Title: Tc00.1047053504089.50 (Flagellar radial spoke component, putative), Trypanosoma cruzi

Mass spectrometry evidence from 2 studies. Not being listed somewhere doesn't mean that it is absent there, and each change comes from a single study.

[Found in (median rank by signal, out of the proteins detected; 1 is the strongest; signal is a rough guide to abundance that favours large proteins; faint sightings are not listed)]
  epimastigotes | rank 660 of 7500 (1 study)
  trypomastigotes | rank 880 of 3400 (1 study)
  amastigotes | rank 1800 of 4700 (1 study)
  cultured cells | rank 1200 of 1900 (1 study)